**SQOR – Pyr_redox_2 domain-containing protein, Chlorocebus sabaeus**

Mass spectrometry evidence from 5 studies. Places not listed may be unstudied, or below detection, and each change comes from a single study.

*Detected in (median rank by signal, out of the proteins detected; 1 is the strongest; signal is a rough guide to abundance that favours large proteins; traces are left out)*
• COS-7 cells: rank 840 of 7900 (1 study)
• Vero E6 cells (Chlorocebus sabaeus with Severe acute respiratory syndrome coronavirus 2): rank 680 of 4300 (4 studies, 390 to 2300)
• Vero E6 cells: rank 1300 of 5100 (2 studies, 410 to 2200)